Embryogenic mass versus non-embryogenic callus of Douglas fir (Pseudotsuga menziesii) [1-232 of 1856]

In somatic embryogenesis, cultured conifer tissue forms an embryogenic mass that produces embryos without fertilisation. Some lines instead grow as callus that cannot form embryos. Both materials here came from re-initiating embryogenesis from a mature somatic embryo of Douglas fir, and their proteins were compared by label-free shotgun proteomics.

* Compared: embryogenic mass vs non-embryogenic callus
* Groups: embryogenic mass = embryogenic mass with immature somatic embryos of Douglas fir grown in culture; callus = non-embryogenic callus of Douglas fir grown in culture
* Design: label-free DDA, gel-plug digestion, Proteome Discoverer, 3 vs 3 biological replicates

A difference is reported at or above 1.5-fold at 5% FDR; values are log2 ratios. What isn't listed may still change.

Of 3205 proteins compared, 912 were higher and 944 lower in “embryogenic mass” than in “callus”.

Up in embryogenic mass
PSME_00025165-RA (DAG protein, chloroplastic-like): +6.5, q=5e-05; PSME_00049835-RA (uninformative): +6.4, q=4e-05; PSME_00013997-RA (L-ascorbate oxidase homolog): +6.3, q=0.0005; PSME_00030573-RA (serine carboxypeptidase-like 45): +6.0, q=0.003; PSME_00009246-RA (probable glucan 1,3-alpha-glucosidase): +5.8, q=3e-05; PSME_00055362-RA (glutathione S-transferase U17-like): +5.5, q=0.0004; PSME_00052836-RA (aspartic proteinase nepenthesin-1-like): +5.1, q=7e-05; PSME_00033191-RA (acetyl-coenzyme A carboxylase carboxyl transferase subunit alpha, chloroplastic): +5.1, q=0.002.
PSME_00015395-RA (Coatomer subunit beta-1): +5.1, q=7e-05; PSME_00028770-RA (probable methyltransferase PMT26): +5.0, q=6e-05; PSME_00033213-RA (serine carboxypeptidase-like 45): +5.0, q=3e-05; PSME_00044440-RA (endoglucanase 9): +5.0, q=0.0003; PSME_00040415-RA (ATP-dependent RNA helicase-like protein DB10): +4.8, q=3e-05; PSME_00004725-RA (beta-fructofuranosidase, insoluble isoenzyme CWINV1 isoform X1): +4.8, q=0.0003; PSME_00038375-RA (receptor-like protein kinase THESEUS 1): +4.8, q=0.0004; PSME_00036835-RA (peroxidase 72-like): +4.7, q=0.005.
PSME_00040484-RA (nucleolar protein 56-like): +4.6, q=0.0007; PSME_00023326-RA (serine carboxypeptidase-like 45): +4.6, q=0.0002; PSME_00044176-RA (putative UDP-rhamnose:rhamnosyltransferase 1): +4.6, q=0.0004; PSME_00031628-RA (60S ribosomal protein L6-like): +4.5, q=0.002; PSME_00000873-RA (DNA-directed RNA polymerase II subunit 1): +4.5, q=0.0003; PSME_00041149-RA (pyrophosphate-energized vacuolar membrane proton pump-like): +4.5, q=0.0005; PSME_00024734-RA (UDP-arabinopyranose mutase 1): +4.4, q=2e-05; PSME_00007922-RA (pectinesterase-like): +4.3, q=0.0003.
PSME_00018509-RA (U3 small nucleolar RNA-associated protein 15 homolog): +4.3, q=0.0003; PSME_00050168-RA (deoxyuridine 5'-triphosphate nucleotidohydrolase): +4.3, q=0.002; PSME_00056369-RA (50S ribosomal protein L6, chloroplastic-like): +4.3, q=0.0002; PSME_00000580-RA (clustered mitochondria protein-like isoform X2): +4.3, q=6e-05; PSME_00052688-RA (embryonic protein DC-8-like isoform X1): +4.3, q=6e-05; PSME_00003145-RA (60S ribosomal protein L4): +4.3, q=0.001; PSME_00007485-RA (actin): +4.3, q=0.0004; PSME_00001372-RA (heterogeneous nuclear ribonucleoprotein 1-like): +4.2, q=0.001.
PSME_00013252-RA (protein STRUBBELIG-RECEPTOR FAMILY 8): +4.2, q=0.0001; PSME_00021323-RA (probable fructokinase-1): +4.2, q=0.0001; PSME_00010306-RA (phosphoenolpyruvate carboxykinase): +4.2, q=0.002; PSME_00011927-RA (probable methyltransferase PMT9 isoform X1): +4.1, q=0.0004; PSME_00025607-RA (calcium-transporting ATPase 4, endoplasmic reticulum-type): +4.1, q=0.0002; PSME_00001914-RA (thiol protease aleurain-like): +4.0, q=0.002; PSME_00002159-RA (uninformative): +4.0, q=0.0006; PSME_00049106-RA (60S ribosomal protein L3): +4.0, q=0.004.
PSME_00004179-RA (coiled-coil domain-containing protein 18-like): +4.0, q=0.004; PSME_00033017-RA (low-temperature-induced cysteine proteinase-like): +4.0, q=0.0003; PSME_00013998-RA (protein transport protein Sec24-like At4g32640 isoform X2): +4.0, q=0.0001; PSME_00000179-RA (ADP-ribosylation factor GTPase-activating protein AGD7): +4.0, q=0.0003; PSME_00020471-RA (40S ribosomal protein S6): +4.0, q=0.01; PSME_00002021-RA (serine carboxypeptidase-like 45): +3.9, q=0.0005; PSME_00044523-RA (protein COBRA-like isoform X1): +3.9, q=0.005; PSME_00026655-RA (ERAD-associated E3 ubiquitin-protein ligase component HRD3A): +3.9, q=0.002.
PSME_00000157-RA (UDP-glucuronate 4-epimerase 3): +3.9, q=0.0003; PSME_00002475-RA (cytochrome b6-f complex iron-sulfur subunit 2, chloroplastic): +3.9, q=0.002; PSME_00015624-RA (probable inactive receptor kinase At5g58300): +3.8, q=3e-05; PSME_00034436-RA (inositol-3-phosphate synthase isoform X1): +3.8, q=9e-05; PSME_00003125-RA (UDP-glucose:glycoprotein glucosyltransferase): +3.7, q=0.002; PSME_00025929-RA (peroxidase 5-like): +3.7, q=0.04; PSME_00044973-RA (60S ribosomal protein L6): +3.7, q=0.0003; PSME_00012693-RA (putative proline--tRNA ligase C19C7.06): +3.6, q=0.006.
PSME_00045612-RA (ABC transporter F family member 4-like): +3.6, q=0.002; PSME_00037674-RA (glutathione S-transferase U17-like): +3.6, q=0.04.

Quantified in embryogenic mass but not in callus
PSME_00043533-RA (protein EXORDIUM-like 2): 3/3 replicates; PSME_00008230-RA (multiple organellar RNA editing factor 8, chloroplastic/mitochondrial-like): 3/3 replicates; PSME_00028908-RA (heat shock 22 kDa protein, mitochondrial isoform X1): 3/3 replicates; PSME_00003610-RA (alpha-galactosidase-like isoform X2): 3/3 replicates; PSME_00000657-RA (Xyloglucan endotransglucosylase/hydrolase protein A precursor, putative): 3/3 replicates; PSME_00053009-RA (small nuclear ribonucleoprotein-associated proteins B and B'): 3/3 replicates; PSME_00007345-RA (transmembrane 9 superfamily member 7): 3/3 replicates; PSME_00001915-RA (thiol protease aleurain-like): 3/3 replicates; PSME_00023931-RA: 3/3 replicates; PSME_00010258-RA (protein transport protein Sec24-like At3g07100): 3/3 replicates; PSME_00002972-RA (plasma membrane-associated cation-binding protein 1): 3/3 replicates; PSME_00055764-RA (probable splicing factor 3A subunit 1): 3/3 replicates; PSME_00012845-RA (60S ribosomal protein L7a): 3/3 replicates; PSME_00018255-RA (oleoyl-acyl carrier protein thioesterase 2, chloroplastic): 3/3 replicates.
PSME_00036543-RA (leucine-rich repeat receptor-like protein kinase TDR isoform X1): 3/3 replicates; PSME_00008417-RA (histidine--tRNA ligase): 3/3 replicates; PSME_00006921-RA (N-alpha-acetyltransferase 16, NatA auxiliary subunit-like): 3/3 replicates; PSME_00006153-RA (transmembrane 9 superfamily member 4-like): 3/3 replicates; PSME_00018242-RA (delta-1-pyrroline-5-carboxylate synthase): 3/3 replicates; PSME_00042002-RA (altered inheritance of mitochondria protein 3): 3/3 replicates; PSME_00004325-RA (transmembrane 9 superfamily member 1): 3/3 replicates; PSME_00043924-RA (NAP1-related protein 2-like isoform X2): 3/3 replicates; PSME_00001852-RA (apoptosis-inducing factor homolog B-like): 3/3 replicates; PSME_00041971-RA (purple acid phosphatase 23): 3/3 replicates; PSME_00046482-RA (phosphoenolpyruvate carboxylase 4 isoform X2): 3/3 replicates; PSME_00046404-RA (probable apyrase 2 isoform X2): 3/3 replicates; PSME_00027902-RA: 3/3 replicates; PSME_00047311-RA (GDSL esterase/lipase At1g28570-like isoform X3): 3/3 replicates.
PSME_00018200-RA (eukaryotic translation initiation factor 1A): 3/3 replicates; PSME_00003132-RA (stem-specific protein TSJT1): 3/3 replicates; PSME_00021353-RA (probable apyrase 1): 3/3 replicates; PSME_00044646-RA: 3/3 replicates; PSME_00051817-RA (expansin-A11-like): 3/3 replicates; PSME_00052586-RA (probable aldo-keto reductase 1): 3/3 replicates; PSME_00034627-RA (probable methyltransferase PMT18 isoform X2): 3/3 replicates; PSME_00044062-RA (calcium homeostasis endoplasmic reticulum protein-like): 3/3 replicates; PSME_00014481-RA (kinesin-13A-like): 3/3 replicates; PSME_00023803-RA (acetyl-CoA carboxylase 1-like): 3/3 replicates; PSME_00018737-RA (dirigent protein 17-like): 3/3 replicates; PSME_00017536-RA (phosphoglycerate kinase): 3/3 replicates; PSME_00007157-RA (bark storage protein A-like isoform X1): 3/3 replicates; PSME_00000558-RA (protein arginine N-methyltransferase 1.5): 3/3 replicates.
PSME_00021291-RA (phosphoenolpyruvate carboxylase 4-like): 3/3 replicates; PSME_00008192-RA (polyadenylate-binding protein-interacting protein 4 isoform X1): 3/3 replicates; PSME_00037453-RA: 3/3 replicates; PSME_00002098-RA (DNA (cytosine-5)-methyltransferase 1-like isoform X1): 3/3 replicates; PSME_00015051-RA (uncharacterized membrane protein At1g16860-like): 3/3 replicates; PSME_00023166-RA (branchpoint-bridging protein-like): 3/3 replicates; PSME_00015353-RA: 3/3 replicates; PSME_00017250-RA (ribonucleoside-diphosphate reductase large subunit): 3/3 replicates; PSME_00011878-RA (short-chain dehydrogenase TIC 32, chloroplastic): 3/3 replicates; PSME_00040089-RA (neutral alpha-glucosidase C-like): 3/3 replicates; PSME_00029162-RA (12-oxophytodienoate reductase 2-like isoform X1): 3/3 replicates; PSME_00015950-RA (serine/threonine-protein kinase 16): 3/3 replicates; PSME_00027527-RA (protein NETWORKED 1A): 3/3 replicates; PSME_00009243-RA (aldehyde dehydrogenase family 3 member F1): 3/3 replicates.
PSME_00011041-RA: 3/3 replicates; PSME_00037475-RA (ABC transporter B family member 15-like): 3/3 replicates.

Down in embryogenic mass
PSME_00008265-RA (alpha carbonic anhydrase 7-like): -9.4, q=3e-05; PSME_00025306-RA (probable calcium-binding protein CML49): -9.4, q=6e-05; PSME_00001342-RA (beta-galactosidase 8): -8.2, q=2e-05; PSME_00030113-RA (peroxidase 12): -8.1, q=0.0004; PSME_00043969-RA (pectinesterase-like): -7.8, q=2e-05; PSME_00047423-RA (auxin-repressed 12.5 kDa protein-like): -7.3, q=0.001; PSME_00038438-RA (zeatin O-glucosyltransferase-like): -7.3, q=3e-05; PSME_00005427-RA (probable glycerophosphoryl diester phosphodiesterase 2): -7.0, q=0.0003; PSME_00005755-RA (epidermis-specific secreted glycoprotein EP1): -6.9, q=3e-05; PSME_00016649-RA (LOW QUALITY PROTEIN: CO(2)-response secreted protease): -6.9, q=2e-05; PSME_00032897-RA (aldose 1-epimerase-like): -6.8, q=0.0001; PSME_00016421-RA (L-ascorbate oxidase): -6.5, q=8e-05; PSME_00043791-RA (Tubulin beta-1 chain): -6.5, q=2e-05; PSME_00008870-RA (allene oxide synthase, chloroplastic-like): -6.3, q=8e-05; PSME_00045241-RA: -6.2, q=1e-05.
PSME_00042060-RA (beta-D-xylosidase 4): -6.0, q=1e-05; PSME_00008578-RA (aldose reductase): -6.0, q=1e-05; PSME_00021229-RA (anthocyanidin reductase): -5.9, q=3e-05; PSME_00016025-RA (peroxidase 12): -5.8, q=0.0001; PSME_00048674-RA (cysteine-rich repeat secretory protein 15): -5.8, q=7e-05; PSME_00030771-RA (L-gulonolactone oxidase-like): -5.7, q=9e-05; PSME_00010711-RA (glutathione S-transferase F10-like): -5.7, q=0.0001; PSME_00023819-RA (glucan endo-1,3-beta-glucosidase GII-like): -5.5, q=0.0007; PSME_00038357-RA (peroxidase 55-like): -5.5, q=1e-05; PSME_00035744-RA (Fe superoxide dismutase 2 isoform 2, partial): -5.5, q=6e-05; PSME_00000925-RA (L-ascorbate oxidase homolog isoform X1): -5.4, q=0.0005; PSME_00036723-RA (peroxidase 57-like): -5.4, q=2e-05; PSME_00034789-RA: -5.3, q=2e-05; PSME_00016087-RA (thaumatin-like protein): -5.3, q=0.003; PSME_00008869-RA (linoleate 9S-lipoxygenase 5, chloroplastic-like): -5.3, q=1e-05.
PSME_00037344-RA (17.6 kDa class I heat shock protein-like): -5.3, q=1e-05; PSME_00035677-RA (aldehyde dehydrogenase family 2 member C4 isoform X2): -5.2, q=3e-05; PSME_00031488-RA (indole-3-acetate O-methyltransferase 1-like): -5.2, q=0.0001; PSME_00022513-RA (pectinesterase): -5.2, q=0.0004; PSME_00024379-RA (GEM-like protein 5): -5.2, q=0.0004; PSME_00055415-RA (red chlorophyll catabolite reductase): -5.1, q=3e-05; PSME_00001208-RA (xyloglucan endotransglucosylase/hydrolase protein 9): -5.1, q=0.0002; PSME_00018397-RA (putative metallophosphatase family protein): -5.1, q=5e-05; PSME_00046429-RA (zeamatin-like): -5.0, q=3e-05; PSME_00024375-RA (probable glutamate carboxypeptidase 2): -5.0, q=0.0002; PSME_00010900-RA (beta-galactosidase 9): -5.0, q=0.0004; PSME_00035384-RA (stem-specific protein TSJT1): -4.9, q=0.0002; PSME_00002525-RA (aldehyde dehydrogenase family 2 member B7, mitochondrial-like): -4.8, q=3e-05; PSME_00038382-RA (PLASMODESMATA CALLOSE-BINDING PROTEIN 4): -4.8, q=0.0001; PSME_00049802-RA (UDP-glycosyltransferase 92A1): -4.7, q=0.001.
PSME_00001579-RA: -4.6, q=0.0004; PSME_00050001-RA (bilirubin oxidase-like): -4.6, q=0.0002; PSME_00031912-RA (bifunctional L-3-cyanoalanine synthase/cysteine synthase 2, mitochondrial isoform X1): -4.6, q=0.0001; PSME_00014934-RA (aspartic proteinase Asp1): -4.6, q=0.0001; PSME_00008890-RA (asparagine synthetase): -4.6, q=0.0009; PSME_00008322-RA (probable pectinesterase/pectinesterase inhibitor 51): -4.6, q=0.0002; PSME_00048528-RA (probable inactive purple acid phosphatase 29-like isoform X1): -4.5, q=0.001; PSME_00010293-RA (apolipoprotein D): -4.5, q=0.0006; PSME_00005196-RA (catalase isozyme 1-like): -4.5, q=3e-05; AMYS_HUMAN: -4.5, q=0.04; PSME_00035774-RA (probable nucleoredoxin 1): -4.5, q=0.0006; PSME_00031225-RA (mitochondrial aldehyde dehydrogenase family protein): -4.4, q=0.0006; PSME_00031251-RA (hypersensitive-induced response protein 1): -4.4, q=0.0001.

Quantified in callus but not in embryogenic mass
PSME_00023147-RA (beta-D-xylosidase 1-like): 3/3 replicates; PSME_00004734-RA (polyamine oxidase): 3/3 replicates; PSME_00042919-RA (syntaxin-61-like): 3/3 replicates; PSME_00050407-RA (ribulose bisphosphate carboxylase small chain, chloroplastic-like): 3/3 replicates; PSME_00031579-RA (LOW QUALITY PROTEIN: probable glutamate carboxypeptidase 2): 3/3 replicates; PSME_00005056-RA (CO(2)-response secreted protease): 3/3 replicates; PSME_00007671-RA (catalase isozyme 1-like): 3/3 replicates; PSME_00048388-RA (subtilisin-like protease): 3/3 replicates; PSME_00030114-RA (peroxidase 12-like): 3/3 replicates; PSME_00029989-RA (pectinesterase 31): 3/3 replicates; PSME_00003703-RA (lipoxygenase): 3/3 replicates; PSME_00005924-RA (peroxidase A2-like): 3/3 replicates; PSME_00019171-RA (purple acid phosphatase 3-like isoform X1): 3/3 replicates; PSME_00025994-RA (alpha-galactosidase): 3/3 replicates; PSME_00020111-RA (Ubiquitin-conjugating enzyme 36 isoform 2): 3/3 replicates; PSME_00049080-RA (peroxidase 72-like): 3/3 replicates.
PSME_00030624-RA (peroxidase 12): 3/3 replicates; PSME_00001343-RA (beta-galactosidase 8): 3/3 replicates; PSME_00025045-RA (subtilisin-like protease isoform X2): 3/3 replicates; PSME_00026146-RA (4-coumarate--CoA ligase-like 7): 3/3 replicates; PSME_00046667-RA (peroxidase 21): 3/3 replicates; PSME_00018818-RA (7-deoxyloganetin glucosyltransferase): 3/3 replicates; PSME_00013636-RA (laccase-12-like): 3/3 replicates; PSME_00042619-RA (laccase-12): 3/3 replicates; PSME_00020487-RA (linoleate 9S-lipoxygenase 5, chloroplastic-like): 3/3 replicates; PSME_00014937-RA (protein ASPARTIC PROTEASE IN GUARD CELL 2-like): 3/3 replicates; PSME_00037794-RA (germin-like protein subfamily 1 member 13-like): 3/3 replicates; PSME_00006943-RA (caffeoyl-CoA O-methyltransferase 1): 3/3 replicates; PSME_00012675-RA (GDSL esterase/lipase At4g01130): 3/3 replicates; PSME_00051116-RA (delta(3,5)-Delta(2,4)-dienoyl-CoA isomerase, mitochondrial-like): 3/3 replicates; PSME_00001854-RA (28 kDa ribonucleoprotein, chloroplastic isoform X2): 3/3 replicates; PSME_00055390-RA (plastocyanin-like domain protein): 3/3 replicates.
PSME_00014217-RA (low-temperature-induced cysteine proteinase): 3/3 replicates; PSME_00029137-RA (not_annotated): 3/3 replicates; PSME_00012895-RA (purple acid phosphatase 15): 3/3 replicates; PSME_00012649-RA (laccase-13): 3/3 replicates; PSME_00020895-RA (linoleate 9S-lipoxygenase 5, chloroplastic-like): 3/3 replicates; PSME_00016260-RA (chaperone protein ClpB1): 3/3 replicates; PSME_00048508-RA (peroxidase 12): 3/3 replicates; PSME_00014255-RA (GDSL esterase/lipase At4g01130 isoform X1): 3/3 replicates; PSME_00010081-RA (tropinone reductase homolog): 3/3 replicates; PSME_00051096-RA: 3/3 replicates; PSME_00044990-RA (L-ascorbate oxidase): 3/3 replicates; PSME_00030323-RA (protein notum homolog isoform X1): 3/3 replicates; PSME_00044853-RA (1-aminocyclopropane-1-carboxylate oxidase 5): 3/3 replicates; PSME_00032751-RA (1-aminocyclopropane-1-carboxylate oxidase): 3/3 replicates; PSME_00055424-RA (fruit protein pKIWI501-like): 3/3 replicates; PSME_00016833-RA (probable nucleoredoxin 2 isoform X1): 3/3 replicates.
PSME_00047761-RA (Momilactone A synthase): 3/3 replicates; PSME_00019854-RA (lipase-like PAD4): 3/3 replicates; PSME_00029388-RA (probable aldo-keto reductase 4): 3/3 replicates; PSME_00047875-RA (putative phosphatidylglycerol/phosphatidylinositol transfer protein DDB_G0282179): 3/3 replicates; PSME_00007472-RA (polygalacturonase QRT3 isoform X1): 3/3 replicates; PSME_00009478-RA (mannan endo-1,4-beta-mannosidase 6): 3/3 replicates; PSME_00028022-RA (beta-glucosidase 12-like): 3/3 replicates; PSME_00017025-RA (Non-specific phospholipase C6): 3/3 replicates; PSME_00055512-RA (fibrous sheath CABYR-binding protein-like isoform X2): 3/3 replicates; PSME_00022450-RA (patatin-like protein 2 isoform X2): 3/3 replicates.

The embryogenic mass has more proteins of ribosome biogenesis, transcription and secretion, such as nucleolar protein 56, U3 snoRNP protein 15, RNA polymerase II subunit 1 and the COPII proteins SEC23 and Sec24. The non-embryogenic callus has much more of several class III peroxidases, two ascorbate oxidases, a glutathione S-transferase and defence proteins such as thaumatin-like protein, a profile often linked to oxidative stress in non-embryogenic cultures. Both materials derive from a single mature somatic embryo and each is a separate culture line, so the replicates are repeats within one line and part of the difference may be specific to the lines.